**Amino acids and related amino compounds in fasting blood plasma of overweight and obese human adolescents before exercise training**

Overweight and obese American Indian adolescents with low habitual physical activity and a family history of type 2 diabetes gave fasting EDTA plasma before starting a supervised aerobic exercise programme. Blood was drawn again after its first 16 weeks, but this sample is the pre-training baseline. Circulating amino acids, particularly the branched-chain and aromatic ones, have been proposed as early markers of insulin resistance. These were measured with a targeted LC-MS/MS panel.

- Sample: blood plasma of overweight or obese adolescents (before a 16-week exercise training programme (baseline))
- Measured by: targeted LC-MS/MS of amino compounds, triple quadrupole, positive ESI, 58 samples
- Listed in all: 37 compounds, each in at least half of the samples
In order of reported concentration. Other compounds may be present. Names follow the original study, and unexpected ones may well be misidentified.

Molecule	Detected in
Glutamine	58/58
Alanine	58/58
Valine	58/58
Glycine	58/58
Proline	58/58
Lysine	58/58
Threonine	58/58
Leucine	58/58
Histidine	58/58
Glutamic acid	58/58
Serine	58/58
Tyrosine	58/58
Arginine	58/58
Isoleucine	58/58
Phenylalanine	58/58
Tryptophan	58/58
Ornithine	58/58
Taurine	58/58
Asparagine	58/58
Citrulline	58/58
Methionine	58/58
Hydroxyproline	58/58
2-Aminobutyric acid	58/58
Ethanolamine	58/58
Cystine	58/58
Aspartic acid	58/58
1-Methylhistidine	56/58
3-Methylhistidine	58/58
beta-Alanine	58/58
allo-Isoleucine	58/58
Phosphoethanolamine	58/58
Hydroxylysine	58/58
3-Aminoisobutyric acid	58/58
2-Aminoadipic acid	58/58
Homocystine	57/58
Cystathionine	58/58
4-Aminobutyric acid	58/58

As expected for fasting plasma, glutamine and alanine are the most abundant, followed by valine, glycine and proline. Glutamic acid ranks higher here than it usually does in lean plasma, and elevated circulating glutamate has been reported with obesity and insulin resistance.